**Library-matched small molecules in feces of vehicle-gavaged mice**

Feces were collected from laboratory mice given only the vehicle by oral gavage, serving as controls in a study of how antibiotics affect mouse tissues and gut contents. Extracts were analysed by untargeted reverse-phase LC-MS/MS, and compounds were named by matching their fragment spectra to reference libraries.

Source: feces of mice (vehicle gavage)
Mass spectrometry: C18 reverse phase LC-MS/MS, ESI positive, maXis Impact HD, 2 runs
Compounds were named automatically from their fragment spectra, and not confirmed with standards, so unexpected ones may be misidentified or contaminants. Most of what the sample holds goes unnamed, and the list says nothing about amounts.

Diferuloylspermidine [found in 2 of 2 runs]
Tryptophan [found in 2 of 2 runs]
Feruloylputrescine [found in 1 of 2 runs]
Isoschaftoside [found in 1 of 2 runs]
N6-Succinyladenosine [found in 1 of 2 runs]
Tetrahydroharman-3-carboxylic acid [found in 1 of 2 runs]

Several matches are plant products: the hydroxycinnamic acid amides diferuloylspermidine and feruloylputrescine, and the flavone C-glycoside isoschaftoside. These most likely come from the plant-based chow rather than from the mouse. Tetrahydroharman-3-carboxylic acid is a beta-carboline that forms from tryptophan and is common in foods.